## Mesocricetus auratus Itih3 Inter-alpha-trypsin inhibitor heavy chain H3

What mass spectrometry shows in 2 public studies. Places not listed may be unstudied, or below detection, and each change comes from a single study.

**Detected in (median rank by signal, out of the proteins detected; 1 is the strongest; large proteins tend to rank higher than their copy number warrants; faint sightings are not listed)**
- inferior colliculus; #1600 of 5000 (1 study)
- BHK-21 cells; #3700 of 7000 (1 study)

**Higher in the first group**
- 4 °C cold exposure vs 37 °C — hamster BHK-21 fibroblast cells — 1.3× (n=4)